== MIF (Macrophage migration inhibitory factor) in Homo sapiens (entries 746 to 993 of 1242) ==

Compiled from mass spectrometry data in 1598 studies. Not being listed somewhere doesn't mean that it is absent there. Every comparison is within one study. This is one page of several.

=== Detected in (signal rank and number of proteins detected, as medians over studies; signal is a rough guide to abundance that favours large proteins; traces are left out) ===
BJ fibroblasts; rank 960 of 2500 (1 study)
JJN-3 cells; rank 1800 of 8400 (1 study)
lymph node perfusate; rank 750 of 1500 (1 study)
renal proximal tubular epithelial cells (Homo sapiens with BK polyomavirus); rank 1700 of 7500 (1 study)
temporal cortex; rank 1400 of 5300 (1 study)
cultured breast cell line; rank 1700 of 6900 (1 study)
A673 cells; rank 1600 of 5900 (2 studies, 650 to 2500)
pheochromocytoma cells; rank 1200 of 3600 (1 study)
NCI-H929 cells; rank 1900 of 8500 (1 study)
iris; rank 1100 of 2800 (1 study)
colorectal adenoma; rank 1500 of 5200 (2 studies, 24 to 3000)
A549 cells (Homo sapiens with Severe acute respiratory syndrome coronavirus 2); rank 1300 of 4100 (4 studies, 78 to 2400)
pericytes; rank 1700 of 6500 (1 study)
thoracic aorta; rank 1700 of 6800 (1 study)
LX-2 cells; rank 1800 of 7300 (2 studies, 64 to 3600)
muscle-tendon tissue; rank 1200 of 3000 (1 study)
U1 cells (Homo sapiens with Human immunodeficiency virus 1); rank 1700 of 6400 (1 study)
skin mast cells; rank 1200 of 2900 (1 study)
adipose tissue mast cells; rank 1200 of 3000 (1 study)
iPSC-derived cortical neurons; rank 1600 of 5500 (2 studies, 20 to 3200)
dermal lymphatic endothelial cells; rank 1500 of 4600 (1 study)
MKN45 cells; rank 1100 of 2400 (1 study)
kidney tubular epithelial cells; rank 2100 of 9200 (1 study)
Calu-3 cells; rank 1900 of 7400 (2 studies, 490 to 3300)
cartilage chondrocytes; rank 1200 of 3100 (1 study)
oral squamous cell carcinoma tissue; rank 920 of 1700 (1 study)
HFE145 cells; rank 1100 of 2400 (1 study)
HCCLM3 cells; rank 1700 of 5800 (1 study)
MEL202 R625G-DEG cells; rank 2100 of 7900 (1 study)
Tig120 fibroblasts; rank 1400 of 3500 (1 study)
ARPE-19 cells; rank 1900 of 6600 (2 studies, 26 to 3800)
distal colon; rank 950 of 1600 (1 study)
internal thoracic artery endothelial cells; rank 1300 of 3000 (1 study)
myospheres; rank 1200 of 2500 (1 study)
SW480 and SW620 cells; rank 1500 of 3700 (1 study)
liver spheroids; rank 1900 of 5900 (1 study)
bone marrow reticulocytes; rank 1000 of 1700 (1 study)
prefrontal cortex; rank 990 of 1600 (3 studies, 330 to 2900)
HaCaT cells (Homo sapiens with Human alphaherpesvirus 1); rank 1900 of 5800 (1 study)
bladder cancer cell lines; rank 1700 of 4900 (1 study)
MDA-MB-435 cells; rank 1100 of 2000 (1 study)
metastatic tumor; rank 1200 of 2100 (1 study)
myocardium; rank 1400 of 2800 (1 study)
cancer cell lines; rank 2200 of 6900 (2 studies, 1400 to 3000)
OKF6/TERT1 cells; rank 1700 of 4100 (1 study)
oocytes; rank 1200 of 1900 (1 study)
midbrain organoids; rank 1900 of 4400 (2 studies, 530 to 3200)
D283 Med cells; rank 2800 of 9600 (1 study)
1411H cells; rank 1300 of 2100 (1 study)
melanoma tumor; rank 1500 of 2700 (1 study)
Huh7 cells (Homo sapiens with Severe acute respiratory syndrome coronavirus 2); rank 2300 of 5900 (2 studies, 2000 to 2500)
THP-1 macrophages (Homo sapiens with Vaccinia virus); rank 2500 of 7200 (1 study)
astrocytes (Homo sapiens with Severe acute respiratory syndrome coronavirus 2); rank 2200 of 5600 (1 study)
MRC-5 cells; rank 1800 of 3600 (2 studies, 510 to 3100)
urothelial tumoroids; rank 1900 of 3800 (1 study)
BT-20 cells; rank 2400 of 6000 (2 studies, 29 to 4700)
AC16 cells (Homo sapiens with Severe acute respiratory syndrome coronavirus 2); rank 2000 of 4400 (1 study)
T2 cells; rank 2100 of 4700 (1 study)
HFFF-TERT fibroblasts (Homo sapiens with Human betaherpesvirus 5); rank 2600 of 7000 (2 studies, 1700 to 3400)
endothelial cells; rank 2000 of 4300 (1 study)
HFF cells infected with parasites (Toxoplasma gondii with Homo sapiens); rank 2000 of 4000 (1 study)
HK-2 cells (Homo sapiens with Severe acute respiratory syndrome coronavirus 2); rank 2100 of 4300 (1 study)
imBMEP-A cells; rank 1900 of 3500 (1 study)
RD cells (Homo sapiens with Enterovirus A71); rank 1600 of 2600 (1 study)
urothelial tumor cells; rank 1900 of 3700 (1 study)
NUGC cells; rank 1500 of 2200 (1 study)
cervical squamous cell carcinoma cells; rank 2700 of 6300 (1 study)
stem cell-derived cerebral organoids; rank 2500 of 5600 (1 study)
HFFF2 cells; rank 2800 of 6700 (1 study)
HFFF2 cells (Homo sapiens with Human betaherpesvirus 5); rank 2800 of 6800 (1 study)
Hep3B2.1-7 cells; rank 2800 of 6600 (1 study)
Hs 578T cells; rank 2600 of 5600 (2 studies, 2000 to 3200)
A549 cells (Homo sapiens with Human adenovirus C serotype 5); rank 2600 of 5600 (1 study)
A549 cells (Homo sapiens with Simian adenovirus Y25 with Severe acute respiratory syndrome coronavirus 2); rank 2900 of 6400 (1 study)
SCaBER cells; rank 2600 of 5400 (1 study)
iPSC-derived neural cells; rank 3300 of 8300 (1 study)
astrocytes (Homo sapiens with Human immunodeficiency virus 1 with Severe acute respiratory syndrome coronavirus 2); rank 2800 of 5600 (1 study)
ovarian clear cell carcinoma cells; rank 3000 of 6100 (1 study)
RH36 cells; rank 2500 of 4300 (1 study)
HSMM-C3 cells; rank 2500 of 4100 (1 study)
SK-N-SH cells (Homo sapiens with Severe acute respiratory syndrome coronavirus 2); rank 2600 of 4600 (1 study)
iPSC-derived neuronal cells; rank 3400 of 7600 (1 study)
peripheral blood mononuclear cells; rank 3100 of 6100 (4 studies, 130 to 3800)
mammary epithelial and breast cancer cell lines; rank 2600 of 4300 (1 study)
SNU-C5 cells (Homo sapiens with Escherichia coli); rank 3800 of 9100 (1 study)
MRC-5 cells (Homo sapiens with Simian adenovirus Y25 with Severe acute respiratory syndrome coronavirus 2); rank 3100 of 5900 (1 study)
SNU-423 cells; rank 3300 of 6600 (1 study)
testis; rank 2500 of 3900 (2 studies, 1200 to 3900)
hematopoietic stem cells; rank 2400 of 3500 (1 study)
RC-K8 cells; rank 3700 of 7800 (1 study)
SNU-C5 cells; rank 3700 of 8000 (1 study)
MCF7 and T47D cells; rank 3600 of 7400 (1 study)
pancreatic neuroendocrine neoplasm; rank 3500 of 7000 (1 study)
451Lu cells; rank 2700 of 4000 (1 study)
tumor; rank 3400 of 6200 (1 study)
1BR3-hTERT cells; rank 3700 of 7400 (1 study)
N/TERT-1 keratinocytes; rank 3700 of 6900 (1 study)
KM12 cells; rank 2900 of 4300 (1 study)
K029A cells; rank 3600 of 6300 (1 study)
LNCaP AI cells; rank 3800 of 6700 (1 study)
NCI-H660 cells; rank 4700 of 9500 (1 study)
osteosarcoma cells; rank 4100 of 7100 (1 study)
mesangial cells; rank 4100 of 6800 (1 study)
proximal tubular epithelial cells; rank 4000 of 6400 (1 study)
osteoblasts; rank 4300 of 7100 (1 study)
fibroblasts (Homo sapiens with Murine respirovirus); rank 4400 of 7300 (1 study)
fibroblasts (Homo sapiens with Human betaherpesvirus 5); rank 4400 of 6900 (1 study)
giant cell tumor of bone cells; rank 4400 of 7000 (1 study)
embryoid bodies; rank 4500 of 7200 (1 study)
Huh7 cells (Homo sapiens with MERS coronavirus); rank 4400 of 6900 (1 study)
LM2 cells; rank 4700 of 7400 (1 study)
synovial membrane; rank 4600 of 7000 (1 study)

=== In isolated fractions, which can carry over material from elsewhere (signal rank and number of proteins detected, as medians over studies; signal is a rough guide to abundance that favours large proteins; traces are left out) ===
T128 cells, cell surface; rank 1 of 2800 (1 study)
MCF-7 cells, culture medium; rank 2 of 580 (1 study)
HCT116 cells, cytoplasm; rank 16 of 3200 (1 study)
iPSC-derived motor neurons, synaptosomes; rank 17 of 3300 (1 study)
pancreatic cells, culture medium; rank 6 of 370 (1 study)
HD-MB03 cells, nucleus; rank 17 of 2200 (1 study)
engineered vascular tissue, soluble extract; rank 38 of 8100 (1 study)
HEK293 cells, soluble fraction; rank 31 of 4300 (1 study)
MDA-MB-231 cells, cytosol; rank 36 of 4200 (1 study)
HEK293F cells, cytosol; rank 31 of 2900 (1 study)
colorectal cancer organoids, culture medium; rank 46 of 3700 (1 study)
pancreatic ductal adenocarcinoma cells, secretome; rank 62 of 3100 (1 study)
HEK293F cells, cytoplasm; rank 90 of 5700 (1 study)
seminal plasma, extracellular vesicles; rank 59 of 2200 (1 study)
THP-1 macrophages, culture medium; rank 47 of 1200 (1 study)
IMR-90 cells, soluble fraction; rank 120 of 7100 (1 study)
MHCC97L cells, culture medium; rank 48 of 1100 (1 study)
neuroblastoma tumoroids, culture medium; rank 51 of 1200 (1 study)
HepaRG cells, culture medium; rank 38 of 640 (1 study)
retina, extracellular vesicles; rank 54 of 1300 (1 study)
apoptotic bodies, extracellular vesicles; rank 80 of 2200 (1 study)
breast cancer cell lines, culture medium; rank 66 of 1500 (1 study)
OMM2.5 cells, extracellular vesicles; rank 71 of 1600 (1 study)
liver, S9 fraction; rank 52 of 850 (1 study)
SW480 cells, culture medium; rank 110 of 3700 (2 studies, 87 to 130)
Man-13 embryonic stem cells, culture medium; rank 88 of 2300 (1 study)
Caco-2 cells, culture medium; rank 84 of 2100 (2 studies, 14 to 150)
SK-N-BE(2)-C cells, plasma membrane; rank 140 of 4900 (1 study)
HCT116 cells, culture medium; rank 98 of 2400 (1 study)
HCT116 cells, membranes; rank 130 of 3800 (1 study)
LoVo cells, culture medium; rank 97 of 2100 (1 study)
naive pluripotent stem cells, chromatin; rank 160 of 5600 (1 study)
glioblastoma CUSA fluid, <10 kDa fraction; rank 16 of 57 (1 study)
LS1034 cells, culture medium; rank 160 of 5700 (1 study)
endometrial tumor, extracellular vesicles; rank 65 of 900 (1 study)
T98G cells, culture medium; rank 49 of 450 (1 study)
COLO 205 cells, culture medium; rank 110 of 2200 (1 study)
MIA PaCa-2 cells, culture medium; rank 120 of 2600 (2 studies, 75 to 160)
CD4+ T cells, extracellular vesicles; rank 76 of 1000 (1 study)
Kelly cells, plasma membrane; rank 140 of 3400 (1 study)
Jurkat cells, extracellular vesicles; rank 140 of 3100 (2 studies, 93 to 180)
induced pluripotent stem cells, culture medium; rank 100 of 1600 (1 study)
MCF10A cells, extracellular vesicles; rank 84 of 1000 (3 studies, 29 to 130)
mesenchymal progenitors, culture medium; rank 36 of 190 (1 study)
A3.01 cells, extracellular vesicles; rank 79 of 770 (1 study)
MHCCLM3 cells, extracellular vesicles; rank 110 of 1500 (1 study)
amniotic fluid, extracellular vesicles; rank 170 of 3400 (3 studies, 92 to 520)
myotubes, culture medium; rank 150 of 2500 (1 study)
Expi293F cells, extracellular vesicles; rank 160 of 2900 (1 study)
pancreatic stellate cells, culture medium; rank 140 of 2100 (1 study)
lung, soluble fraction; rank 150 of 2300 (1 study)
substantia nigra, neuromelanin granules; rank 130 of 1800 (1 study)
MHCC97L cells, extracellular vesicles; rank 120 of 1500 (1 study)
engineered vascular tissue, ECM-enriched extract (guanidine); rank 280 of 7800 (1 study)
BLaER1 cells, chromatin; rank 220 of 4800 (1 study)
spinal microtissues, culture medium; rank 93 of 830 (1 study)
HEK293T cells, mitochondria; rank 170 of 2800 (3 studies, 130 to 420)
C-33 A cells, cytoplasm; rank 160 of 2300 (1 study)
AGS cells, extracellular vesicles; rank 120 of 1400 (1 study)
urine, extracellular vesicles; rank 140 of 1700 (5 studies, 31 to 460)
HT-29 cells, culture medium; rank 150 of 2200 (1 study)
MIA PaCa-2 cells, soluble fraction; rank 150 of 2000 (1 study)
regulatory T cells, extracellular vesicles; rank 97 of 840 (1 study)
T-47D cells, extracellular vesicles; rank 88 of 690 (1 study)
BJAB cells, cell surface; rank 110 of 940 (1 study)
iPSC-derived astrocytes, extracellular vesicles; rank 210 of 3600 (1 study)
primary hepatocytes, culture medium; rank 100 of 870 (1 study)
angular gyrus, Sarkosyl-soluble fraction; rank 220 of 4000 (1 study)
AGS cells, extracellular vesicles (Homo sapiens with Helicobacter pylori); rank 140 of 1600 (1 study)
HaCaT cells, culture medium; rank 120 of 1100 (3 studies, 98 to 310)
HEK293 cells, mitochondria; rank 220 of 3400 (5 studies, 45 to 590)
neutrophils, neutrophil extracellular traps; rank 98 of 640 (1 study)
iPSC-derived astrocytes, extracellular vesicles (Homo sapiens with JC polyomavirus); rank 240 of 3600 (1 study)
PANC-1 cells, culture medium; rank 210 of 2800 (1 study)
A431 cells, culture medium; rank 140 of 1100 (1 study)
hippocampus, lysis buffer extract; rank 270 of 4300 (1 study)
dental pulp stem cells, culture medium; rank 200 of 2300 (1 study)
bone marrow mesenchymal stromal cells, culture medium; rank 180 of 1900 (1 study)
C91/PL cells, virions (Homo sapiens with Human T-lymphotropic virus 1); rank 190 of 2100 (1 study)
DOK cells, migrasomes; rank 200 of 2300 (1 study)
HEK293 cells, cytosol; rank 200 of 2200 (2 studies, 150 to 250)
AC16 cells, extracellular vesicles; rank 190 of 2000 (1 study)
vascular smooth muscle cells, extracellular vesicles; rank 280 of 3900 (1 study)
ascites, extracellular vesicles; rank 170 of 1500 (1 study)
LAPC-4 cells, extracellular vesicles; rank 350 of 5600 (1 study)
16HBE14o- cells, microvesicles (Homo sapiens with Mycobacteroides abscessus); rank 320 of 4500 (1 study)
fibroblasts, culture medium; rank 170 of 1300 (1 study)
liver, RIPA-insoluble fraction; rank 190 of 1600 (1 study)
frontal cortex, aggregate-depleted supernatant; rank 190 of 1500 (1 study)
retina, lysis buffer extract; rank 330 of 4400 (1 study)
prostate cancer cells, culture medium; rank 300 of 3600 (2 studies, 240 to 360)
stem cells from human exfoliated deciduous teeth, culture medium; rank 230 of 2100 (1 study)
stomach, ultrafiltrate below 10 kDa; rank 210 of 1700 (1 study)
fibroblasts, cytosol (Homo sapiens with Murine respirovirus); rank 390 of 5900 (1 study)
MDA-MB-231 cells, extracellular vesicles; rank 200 of 1600 (6 studies, 70 to 470)
HEK293F cells, microsomes; rank 310 of 3500 (1 study)
pancreatic cancer cell lines, cell surface; rank 310 of 3600 (1 study)
Jurkat cells, SMA-resistant membranes; rank 200 of 1500 (1 study)
U937 cells, culture medium; rank 240 of 2100 (1 study)
fibroblasts, cytosol; rank 420 of 6100 (1 study)
ASC52telo cells, extracellular vesicles; rank 330 of 3700 (1 study)
K562 cells, mitochondria insoluble fraction; rank 280 of 2700 (1 study)
cardiac progenitor cells, extracellular vesicles; rank 200 of 1300 (1 study)
brain, total lysate; rank 190 of 1100 (1 study)
fetal cortex cerebroids, cellular CHAPS-soluble fraction; rank 300 of 2700 (1 study)
SK-N-AS cells, plasma membrane; rank 380 of 4400 (1 study)
blood, depleted of abundant proteins; rank 190 of 1100 (1 study)
NALM-6 cells, SMA-resistant membranes; rank 140 of 580 (1 study)
SH-SY5Y cells, plasma membrane; rank 400 of 4600 (1 study)
Capan-2 cells, culture medium; rank 140 of 560 (1 study)
RL95-2 cells, extracellular vesicles; rank 230 of 1400 (1 study)
mesenchymal stem cells, culture medium; rank 190 of 950 (1 study)
nasal epithelial cells, mucus; rank 380 of 4000 (1 study)
HEK293 cells, extracellular vesicles; rank 170 of 770 (1 study)
umbilical vein endothelial cells, mitochondria (Homo sapiens with Acinetobacter baumannii); rank 310 of 2600 (1 study)
HT-29 cells, extracellular vesicles; rank 300 of 2300 (1 study)
glioblastoma cells, culture medium; rank 300 of 2300 (1 study)
liver, RIPA-soluble fraction; rank 300 of 2200 (1 study)
HS-5 cells, culture medium; rank 270 of 1900 (1 study)
brain microvascular endothelial cells, culture medium; rank 260 of 1700 (1 study)
spinal cord, insoluble fraction; rank 170 of 690 (1 study)
blood serum, depleted of abundant proteins; rank 230 of 1200 (1 study)
brain microvascular endothelial cells, extracellular vesicles; rank 260 of 1500 (1 study)
frontal cortex, sarkosyl-insoluble fraction; rank 310 of 2100 (1 study)
HCT116 cells, mitochondria; rank 350 of 2700 (1 study)
endothelial cells, extracellular vesicles; rank 230 of 1100 (1 study)
induced pluripotent stem cells, mitochondria-enriched membranes; rank 390 of 3300 (1 study)
glomerulus, extracellular matrix-enriched fraction; rank 220 of 1100 (1 study)
circulating angiogenic cells, culture medium; rank 230 of 1100 (1 study)
bronchial epithelial cells, mucus; rank 440 of 4000 (1 study)
MDA-MB-468 cells, culture medium; rank 340 of 2400 (1 study)
BxPC-3 cells, culture medium; rank 360 of 2600 (1 study)
NBL-S cells, plasma membrane; rank 490 of 4800 (1 study)
retina, RIPA buffer extract; rank 480 of 4600 (1 study)
HEK293F cells, nucleus; rank 520 of 5100 (1 study)
prefrontal cortex, large extracellular vesicles; rank 180 of 620 (1 study)